== TB2/DP1, HVA22 family protein (TGGT1_257040), Toxoplasma gondii ==

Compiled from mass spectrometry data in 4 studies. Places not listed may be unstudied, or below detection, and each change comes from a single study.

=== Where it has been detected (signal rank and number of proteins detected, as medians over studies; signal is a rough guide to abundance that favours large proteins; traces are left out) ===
tachyzoites; #1300 of 4400 (3 studies, 790 to 1400)
cultured cells; #1000 of 2600 (1 study)

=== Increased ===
Toxoplasma gondii GT1 tachyzoites purified from infected human foreskin fibroblast cultures; iron depletion (deferoxamine) vs control: 1.6× (n=3)